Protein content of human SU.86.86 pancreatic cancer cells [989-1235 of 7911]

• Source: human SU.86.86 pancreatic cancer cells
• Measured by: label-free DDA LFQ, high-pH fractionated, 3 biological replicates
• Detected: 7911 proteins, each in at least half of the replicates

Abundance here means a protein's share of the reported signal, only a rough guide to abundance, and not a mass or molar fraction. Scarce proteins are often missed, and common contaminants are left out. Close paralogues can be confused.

| Rank | Gene | Protein | Abundance (%) |
| --- | --- | --- | --- |
| 989 | TJP2 | Tight junction protein 2 | 0.019 |
| 990 | ACAA2 | 3-ketoacyl-CoA thiolase, mitochondrial | 0.019 |
| 991 | UTP15 | U3 small nucleolar RNA-associated protein 15 homolog | 0.019 |
| 992 | LAD1 | Ladinin-1 | 0.019 |
| 993 | RSF1 | Remodeling and spacing factor 1 | 0.019 |
| 994 | LRPAP1 | Alpha-2-macroglobulin receptor-associated protein | 0.019 |
| 995 | FLII | Protein flightless-1 homolog | 0.019 |
| 996 | TFAM | Transcription factor A, mitochondrial | 0.019 |
| 997 | SEC61A1 | Protein transport protein Sec61 subunit alpha isoform 1 | 0.019 |
| 998 | PGRMC1 | Membrane-associated progesterone receptor component 1 | 0.019 |
| 999 | RPS27 | Small ribosomal subunit protein eS27 | 0.019 |
| 1000 | BCLAF1 | Bcl-2-associated transcription factor 1 | 0.019 |
| 1001 | BYSL | Bystin | 0.019 |
| 1002 | CPT2 | Carnitine O-palmitoyltransferase 2, mitochondrial | 0.019 |
| 1003 | LMAN2 | Vesicular integral-membrane protein VIP36 | 0.018 |
| 1004 | COPE | Coatomer subunit epsilon | 0.018 |
| 1005 | PNN | Pinin | 0.018 |
| 1006 | RBBP7 | Histone-binding protein RBBP7 | 0.018 |
| 1007 | CTSB | Cathepsin B | 0.018 |
| 1008 | PRPF3 | U4/U6 small nuclear ribonucleoprotein Prp3 | 0.018 |
| 1009 | LSM8 | U6 snRNA-associated Sm-like protein LSm8 | 0.018 |
| 1010 | AHSA1 | Activator of 90 kDa heat shock protein ATPase homolog 1 | 0.018 |
| 1011 | MRE11 | Double-strand break repair protein MRE11 | 0.018 |
| 1012 | HPCAL1 | Hippocalcin-like protein 1 | 0.018 |
| 1013 | MAGOHB | Protein mago nashi homolog 2 | 0.018 |
| 1014 | NIP7 | 60S ribosome subunit biogenesis protein NIP7 homolog | 0.018 |
| 1015 | HTATIP2 | Protein HTATIP2 | 0.018 |
| 1016 | EIF3E | Eukaryotic translation initiation factor 3 subunit E | 0.018 |
| 1017 | DDX60 | Probable ATP-dependent RNA helicase DDX60 | 0.018 |
| 1018 | TOR1AIP1 | Torsin-1A-interacting protein 1 | 0.018 |
| 1019 | DIMT1 | Dimethyladenosine transferase | 0.018 |
| 1020 | TRMT10C | tRNA methyltransferase 10 homolog C | 0.018 |
| 1021 | ITGA3 | Integrin alpha-3 | 0.018 |
| 1022 | ATP6V1A | V-type proton ATPase catalytic subunit A | 0.018 |
| 1023 | ITGAV | Integrin alpha-V | 0.018 |
| 1024 | NDUFV2 | NADH dehydrogenase [ubiquinone] flavoprotein 2, mitochondrial | 0.018 |
| 1025 | LARS1 | Leucine--tRNA ligase, cytoplasmic | 0.018 |
| 1026 | ZMPSTE24 | CAAX prenyl protease 1 homolog | 0.018 |
| 1027 | RCN2 | Reticulocalbin-2 | 0.018 |
| 1028 | ABHD11 | sn-1-specific diacylglycerol lipase ABHD11 | 0.018 |
| 1029 | LUZP1 | Leucine zipper protein 1 | 0.018 |
| 1030 | ZC3H11A | Zinc finger CCCH domain-containing protein 11A | 0.018 |
| 1031 | DNAJC10 | DnaJ homolog subfamily C member 10 | 0.018 |
| 1032 | ARPC1B | Actin-related protein 2/3 complex subunit 1B | 0.018 |
| 1033 | ELAC2 | Zinc phosphodiesterase ELAC protein 2 | 0.018 |
| 1034 | TRIM25 | E3 ubiquitin/ISG15 ligase TRIM25 | 0.018 |
| 1035 | FAM120A | Constitutive coactivator of PPAR-gamma-like protein 1 | 0.018 |
| 1036 | AARS1 | Alanine--tRNA ligase, cytoplasmic | 0.018 |
| 1037 | SSR1 | Translocon-associated protein subunit alpha | 0.018 |
| 1038 | HMGN2 | Non-histone chromosomal protein HMG-17 | 0.018 |
| 1039 | SRRM1 | Serine/arginine repetitive matrix protein 1 | 0.018 |
| 1040 | SMU1 | WD40 repeat-containing protein SMU1 | 0.018 |
| 1041 | TST | Thiosulfate sulfurtransferase | 0.018 |
| 1042 | CKMT1A | Creatine kinase U-type, mitochondrial | 0.018 |
| 1043 | UNC13D | Protein unc-13 homolog D | 0.018 |
| 1044 | PLOD3 | Multifunctional procollagen lysine hydroxylase and glycosyltransferase LH3 | 0.018 |
| 1045 | H1-0 | Histone H1.0 | 0.018 |
| 1046 | SEC22B | Vesicle-trafficking protein SEC22b | 0.018 |
| 1047 | ACSL4 | Long-chain-fatty-acid--CoA ligase 4 | 0.018 |
| 1048 | CAPZB | F-actin-capping protein subunit beta | 0.018 |
| 1049 | DHCR7 | 7-dehydrocholesterol reductase | 0.018 |
| 1050 | RRS1 | Ribosome biogenesis regulatory protein homolog | 0.018 |
| 1051 | ABHD10 | Palmitoyl-protein thioesterase ABHD10, mitochondrial | 0.017 |
| 1052 | ST13/ST13P4/ST13P5 | Hsc70-interacting protein | 0.017 |
| 1053 | CYFIP1 | Cytoplasmic FMR1-interacting protein 1 | 0.017 |
| 1054 | SRP72 | Signal recognition particle subunit SRP72 | 0.017 |
| 1055 | PRPF4 | U4/U6 small nuclear ribonucleoprotein Prp4 | 0.017 |
| 1056 | LAMA5 | Laminin subunit alpha-5 | 0.017 |
| 1057 | MRPL37 | Large ribosomal subunit protein mL37 | 0.017 |
| 1058 | RPLP1 | Large ribosomal subunit protein P1 | 0.017 |
| 1059 | KPNA4 | Importin subunit alpha-3 | 0.017 |
| 1060 | RPS24 | Small ribosomal subunit protein eS24 | 0.017 |
| 1061 | OTUB1 | Ubiquitin thioesterase OTUB1 | 0.017 |
| 1062 | DNAJA3 | DnaJ homolog subfamily A member 3, mitochondrial | 0.017 |
| 1063 | YARS1 | Tyrosine--tRNA ligase, cytoplasmic | 0.017 |
| 1064 | CSDE1 | Cold shock domain-containing protein E1 | 0.017 |
| 1065 | RPL9 | Large ribosomal subunit protein uL6 | 0.017 |
| 1066 | UTP4 | U3 small nucleolar RNA-associated protein 4 homolog | 0.017 |
| 1067 | RPL7L1 | Ribosomal protein uL30-like | 0.017 |
| 1068 | RRP12 | RRP12-like protein | 0.017 |
| 1069 | GALNT7 | N-acetylgalactosaminyltransferase 7 | 0.017 |
| 1070 | CTNNBL1 | Beta-catenin-like protein 1 | 0.017 |
| 1071 | CSTF3 | Cleavage stimulation factor subunit 3 | 0.017 |
| 1072 | RPL19 | Large ribosomal subunit protein eL19 | 0.017 |
| 1073 | EMG1 | Ribosomal RNA small subunit methyltransferase NEP1 | 0.017 |
| 1074 | TMED4 | Transmembrane emp24 domain-containing protein 4 | 0.017 |
| 1075 | PDXDC1 | Pyridoxal-dependent decarboxylase domain-containing protein 1 | 0.017 |
| 1076 | AQR | RNA helicase aquarius | 0.017 |
| 1077 | SMARCC1 | SWI/SNF complex subunit SMARCC1 | 0.017 |
| 1078 | SNRPD2 | Small nuclear ribonucleoprotein Sm D2 | 0.017 |
| 1079 | EPCAM | Epithelial cell adhesion molecule | 0.017 |
| 1080 | CORO1A | Coronin-1A | 0.017 |
| 1081 | ADPGK | ADP-dependent glucokinase | 0.017 |
| 1082 | SARS1 | Serine--tRNA ligase, cytoplasmic | 0.017 |
| 1083 | CPNE3 | Copine-3 | 0.017 |
| 1084 | TOMM40 | Mitochondrial import receptor subunit TOM40 homolog | 0.017 |
| 1085 | FLNC | Filamin-C | 0.017 |
| 1086 | NOL6 | Nucleolar protein 6 | 0.017 |
| 1087 | SNW1 | SNW domain-containing protein 1 | 0.017 |
| 1088 | ARF1/ARF3 | ADP-ribosylation factor 1 | 0.017 |
| 1089 | EIF5 | Eukaryotic translation initiation factor 5 | 0.017 |
| 1090 | SFN | 14-3-3 protein sigma | 0.017 |
| 1091 | MEX3D | RNA-binding protein MEX3D | 0.017 |
| 1092 | NOL10 | Nucleolar protein 10 | 0.017 |
| 1093 | SART3 | Spliceosome associated factor 3, U4/U6 recycling protein | 0.017 |
| 1094 | DPP3 | Dipeptidyl peptidase 3 | 0.017 |
| 1095 | RER1 | Protein RER1 | 0.017 |
| 1096 | ACSF2 | Medium-chain acyl-CoA ligase ACSF2, mitochondrial | 0.017 |
| 1097 | PAPOLA | Poly(A) polymerase alpha | 0.017 |
| 1098 | SRSF9 | Serine/arginine-rich splicing factor 9 | 0.017 |
| 1099 | NSF | Vesicle-fusing ATPase | 0.017 |
| 1100 | PDHA1 | Pyruvate dehydrogenase E1 component subunit alpha, somatic form, mitochondrial | 0.017 |
| 1101 | RPS21 | Small ribosomal subunit protein eS21 | 0.017 |
| 1102 | RAB21 | Ras-related protein Rab-21 | 0.017 |
| 1103 | UPP1 | Uridine phosphorylase 1 | 0.017 |
| 1104 | CCAR1 | Cell division cycle and apoptosis regulator protein 1 | 0.017 |
| 1105 | NUP214 | Nuclear pore complex protein Nup214 | 0.016 |
| 1106 | SLC7A5 | Large neutral amino acids transporter small subunit 1 | 0.016 |
| 1107 | SPINT1 | Kunitz-type protease inhibitor 1 | 0.016 |
| 1108 | ATP2B1 | Plasma membrane calcium-transporting ATPase 1 | 0.016 |
| 1109 | CTBP1 | C-terminal-binding protein 1 | 0.016 |
| 1110 | DNAJA1 | DnaJ homolog subfamily A member 1 | 0.016 |
| 1111 | GGH | Gamma-glutamyl hydrolase | 0.016 |
| 1112 | NNT | NAD(P) transhydrogenase, mitochondrial | 0.016 |
| 1113 | KYNU | Kynureninase | 0.016 |
| 1114 | EIF3I | Eukaryotic translation initiation factor 3 subunit I | 0.016 |
| 1115 | STAT1 | Signal transducer and activator of transcription 1-alpha/beta | 0.016 |
| 1116 | AIFM1 | Apoptosis-inducing factor 1, mitochondrial | 0.016 |
| 1117 | RBM8A | RNA-binding protein 8A | 0.016 |
| 1118 | RBL1 | Retinoblastoma-like protein 1 | 0.016 |
| 1119 | PSMD8 | 26S proteasome non-ATPase regulatory subunit 8 | 0.016 |
| 1120 | DNAJC8 | DnaJ homolog subfamily C member 8 | 0.016 |
| 1121 | PICALM | Phosphatidylinositol-binding clathrin assembly protein | 0.016 |
| 1122 | LEMD3 | Inner nuclear membrane protein Man1 | 0.016 |
| 1123 | LAMC1 | Laminin subunit gamma-1 | 0.016 |
| 1124 | INTS3 | Integrator complex subunit 3 | 0.016 |
| 1125 | MACC1 | Metastasis-associated in colon cancer protein 1 | 0.016 |
| 1126 | MOV10 | Helicase MOV-10 | 0.016 |
| 1127 | EHD4 | EH domain-containing protein 4 | 0.016 |
| 1128 | SNRPA | U1 small nuclear ribonucleoprotein A | 0.016 |
| 1129 | RPL21 | Large ribosomal subunit protein eL21 | 0.016 |
| 1130 | DHCR24 | Delta(24)-sterol reductase | 0.016 |
| 1131 | PDLIM7 | PDZ and LIM domain protein 7 | 0.016 |
| 1132 | SEC31A | Protein transport protein Sec31A | 0.016 |
| 1133 | DDX10 | Probable ATP-dependent RNA helicase DDX10 | 0.016 |
| 1134 | GPAT3 | Glycerol-3-phosphate acyltransferase 3 | 0.016 |
| 1135 | RFC2 | Replication factor C subunit 2 | 0.016 |
| 1136 | MPHOSPH10 | U3 small nucleolar ribonucleoprotein protein MPP10 | 0.016 |
| 1137 | NDUFS3 | NADH dehydrogenase [ubiquinone] iron-sulfur protein 3, mitochondrial | 0.016 |
| 1138 | LARP1 | La-related protein 1 | 0.016 |
| 1139 | YLPM1 | YLP motif-containing protein 1 | 0.016 |
| 1140 | EDC4 | Enhancer of mRNA-decapping protein 4 | 0.016 |
| 1141 | COX7A2 | Cytochrome c oxidase subunit 7A2, mitochondrial | 0.016 |
| 1142 | ZW10 | Centromere/kinetochore protein zw10 homolog | 0.016 |
| 1143 | UACA | Uveal autoantigen with coiled-coil domains and ankyrin repeats | 0.016 |
| 1144 | PDCD6IP | Programmed cell death 6-interacting protein | 0.016 |
| 1145 | TOP2B | DNA topoisomerase 2-beta | 0.016 |
| 1146 | ANP32B | Acidic leucine-rich nuclear phosphoprotein 32 family member B | 0.016 |
| 1147 | F3 | Tissue factor | 0.016 |
| 1148 | KDM1A | Lysine-specific histone demethylase 1A | 0.016 |
| 1149 | GTF3C1 | General transcription factor 3C polypeptide 1 | 0.016 |
| 1150 | PSMB8 | Proteasome subunit beta type-8 | 0.016 |
| 1151 | EIF3M | Eukaryotic translation initiation factor 3 subunit M | 0.016 |
| 1152 | WBP11 | WW domain-binding protein 11 | 0.016 |
| 1153 | CUL1 | Cullin-1 | 0.016 |
| 1154 | CD9 | CD9 antigen | 0.016 |
| 1155 | DCTN2 | Dynactin subunit 2 | 0.016 |
| 1156 | SAMHD1 | Deoxynucleoside triphosphate triphosphohydrolase SAMHD1 | 0.016 |
| 1157 | DHX36 | ATP-dependent DNA/RNA helicase DHX36 | 0.016 |
| 1158 | ADH5 | Alcohol dehydrogenase class-3 | 0.016 |
| 1159 | CLIP1 | CAP-Gly domain-containing linker protein 1 | 0.016 |
| 1160 | CDK5RAP3 | CDK5 regulatory subunit-associated protein 3 | 0.016 |
| 1161 | PABPC4 | Polyadenylate-binding protein 4 | 0.016 |
| 1162 | POP1 | Ribonucleases P/MRP protein subunit POP1 | 0.016 |
| 1163 | HDAC1 | Histone deacetylase 1 | 0.016 |
| 1164 | TPT1 | Translationally-controlled tumor protein | 0.016 |
| 1165 | SUMO1 | Small ubiquitin-related modifier 1 | 0.016 |
| 1166 | PPA2 | Inorganic pyrophosphatase 2, mitochondrial | 0.016 |
| 1167 | GLRX3 | Glutaredoxin-3 | 0.016 |
| 1168 | NUP160 | Nuclear pore complex protein Nup160 | 0.016 |
| 1169 | MYO1D | Unconventional myosin-Id | 0.016 |
| 1170 | ADSS2 | Adenylosuccinate synthetase isozyme 2 | 0.016 |
| 1171 | CDCP1 | CUB domain-containing protein 1 | 0.016 |
| 1172 | PSME2 | Proteasome activator complex subunit 2 | 0.016 |
| 1173 | NAA15 | N-alpha-acetyltransferase 15, NatA auxiliary subunit | 0.016 |
| 1174 | PLRG1 | Pleiotropic regulator 1 | 0.016 |
| 1175 | LAP3 | Cytosol aminopeptidase | 0.016 |
| 1176 | TXNDC12 | Thioredoxin domain-containing protein 12 | 0.015 |
| 1177 | BCAS2 | Pre-mRNA-splicing factor SPF27 | 0.015 |
| 1178 | CUL4B | Cullin-4B | 0.015 |
| 1179 | OLA1 | Obg-like ATPase 1 | 0.015 |
| 1180 | RNF20 | E3 ubiquitin-protein ligase BRE1A | 0.015 |
| 1181 | DPF2 | Zinc finger protein ubi-d4 | 0.015 |
| 1182 | NHERF2 | Na(+)/H(+) exchange regulatory cofactor NHE-RF2 | 0.015 |
| 1183 | TXN | Thioredoxin | 0.015 |
| 1184 | WDHD1 | WD repeat and HMG-box DNA-binding protein 1 | 0.015 |
| 1185 | FUT8 | Alpha-(1,6)-fucosyltransferase | 0.015 |
| 1186 | NXF1 | Nuclear RNA export factor 1 | 0.015 |
| 1187 | ASCC3 | Activating signal cointegrator 1 complex subunit 3 | 0.015 |
| 1188 | EPHB2 | Ephrin type-B receptor 2 | 0.015 |
| 1189 | DARS2 | Aspartate--tRNA ligase, mitochondrial | 0.015 |
| 1190 | PUM3 | Pumilio homolog 3 | 0.015 |
| 1191 | MRPS22 | Small ribosomal subunit protein mS22 | 0.015 |
| 1192 | FKBP3 | Peptidyl-prolyl cis-trans isomerase FKBP3 | 0.015 |
| 1193 | HSPG2 | Basement membrane-specific heparan sulfate proteoglycan core protein | 0.015 |
| 1194 | NUCB1 | Nucleobindin-1 | 0.015 |
| 1195 | CAT | Catalase | 0.015 |
| 1196 | RHOT2 | Mitochondrial Rho GTPase 2 | 0.015 |
| 1197 | WDR36 | WD repeat-containing protein 36 | 0.015 |
| 1198 | PLXNA1 | Plexin-A1 | 0.015 |
| 1199 | ETF1 | Eukaryotic peptide chain release factor subunit 1 | 0.015 |
| 1200 | DRG1 | Developmentally-regulated GTP-binding protein 1 | 0.015 |
| 1201 | STEAP3 | Metalloreductase STEAP3 | 0.015 |
| 1202 | MTA2 | Metastasis-associated protein MTA2 | 0.015 |
| 1203 | PDP1 | [Pyruvate dehydrogenase [acetyl-transferring]]-phosphatase 1, mitochondrial | 0.015 |
| 1204 | PRMT5 | Protein arginine N-methyltransferase 5 | 0.015 |
| 1205 | CHORDC1 | Cysteine and histidine-rich domain-containing protein 1 | 0.015 |
| 1206 | NECTIN2 | Nectin-2 | 0.015 |
| 1207 | VTA1 | Vacuolar protein sorting-associated protein VTA1 homolog | 0.015 |
| 1208 | NDUFA8 | NADH dehydrogenase [ubiquinone] 1 alpha subcomplex subunit 8 | 0.015 |
| 1209 | SLC25A10 | Mitochondrial dicarboxylate carrier | 0.015 |
| 1210 | SRSF10 | Serine/arginine-rich splicing factor 10 | 0.015 |
| 1211 | STXBP2 | Syntaxin-binding protein 2 | 0.015 |
| 1212 | PRDX2 | Peroxiredoxin-2 | 0.015 |
| 1213 | RBM28 | RNA-binding protein 28 | 0.015 |
| 1214 | GOLGA3 | Golgin subfamily A member 3 | 0.015 |
| 1215 | SCARB2 | Lysosome membrane protein 2 | 0.015 |
| 1216 | PRRC2A | Protein PRRC2A | 0.015 |
| 1217 | BCAT1 | Branched-chain-amino-acid aminotransferase, cytosolic | 0.015 |
| 1218 | ABCC3 | ATP-binding cassette sub-family C member 3 | 0.015 |
| 1219 | TMEM109 | Voltage-gated monoatomic cation channel TMEM109 | 0.015 |
| 1220 | AK3 | GTP:AMP phosphotransferase AK3, mitochondrial | 0.015 |
| 1221 | COPS4 | COP9 signalosome complex subunit 4 | 0.015 |
| 1222 | CTR9 | RNA polymerase-associated protein CTR9 homolog | 0.015 |
| 1223 | VPS35 | Vacuolar protein sorting-associated protein 35 | 0.015 |
| 1224 | QKI | KH domain-containing RNA-binding protein QKI | 0.015 |
| 1225 | APLP2 | Amyloid beta precursor like protein 2 | 0.015 |
| 1226 | SNRNP40 | U5 small nuclear ribonucleoprotein 40 kDa protein | 0.015 |
| 1227 | ARPC4 | Actin-related protein 2/3 complex subunit 4 | 0.015 |
| 1228 | ST14 | Suppressor of tumorigenicity 14 protein | 0.015 |
| 1229 | UBE2N/UBE2NL | Ubiquitin-conjugating enzyme E2 N | 0.015 |
| 1230 | ARL1 | ADP-ribosylation factor-like protein 1 | 0.015 |
| 1231 | ARPC2 | Actin-related protein 2/3 complex subunit 2 | 0.015 |
| 1232 | TMEM214 | Transmembrane protein 214 | 0.015 |
| 1233 | DYNLL1 | Dynein light chain 1, cytoplasmic | 0.015 |
| 1234 | ADAM10 | Disintegrin and metalloproteinase domain-containing protein 10 | 0.015 |
| 1235 | ARPC5L | Actin-related protein 2/3 complex subunit 5-like protein | 0.015 |